**MRPL49 – mitochondrial ribosomal protein L49 in Sus scrofa**

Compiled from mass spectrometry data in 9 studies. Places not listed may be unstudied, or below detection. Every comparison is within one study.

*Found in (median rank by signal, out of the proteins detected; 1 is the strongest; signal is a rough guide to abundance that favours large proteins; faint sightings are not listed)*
anterior pituitary cells; rank 1500 of 6400 (1 study)
right ventricle; rank 1800 of 5000 (1 study)
jejunum; rank 1700 of 3500 (1 study)
left ventricle; rank 2000 of 5000 (1 study)
pancreatic ductal organoids; rank 2800 of 8300 (1 study)
longissimus dorsi muscle; rank 2300 of 5100 (1 study)
heart left ventricle; rank 2000 of 3500 (1 study)
right atrium; rank 2400 of 5200 (1 study)
duodenum; rank 2100 of 3500 (1 study)
left atrium; rank 2600 of 5200 (1 study)
liver; rank 2700 of 5600 (1 study)
cecum; rank 2400 of 3500 (1 study)
pancreas; rank 3900 of 6500 (2 studies, 3600 to 4200)

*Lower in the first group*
longissimus dorsi muscle of large-body Lijiang pigs; 6 months vs 0 months old, large-body Lijiang pigs: 2.3× (n=3)
longissimus dorsi muscle of small-body Lijiang pigs; 6 months vs 0 months old, small-body Lijiang pigs: 2.8× (n=3)